CORO1B (Coronin), Cavia porcellus

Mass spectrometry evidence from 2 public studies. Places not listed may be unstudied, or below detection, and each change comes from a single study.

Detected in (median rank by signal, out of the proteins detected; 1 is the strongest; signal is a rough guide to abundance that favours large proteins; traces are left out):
- choroid	rank 590 of 6700 (1 study)
- sclera	rank 690 of 6100 (1 study)
- cochlea	rank 660 of 1300 (1 study)
- retina	rank 1600 of 6600 (1 study)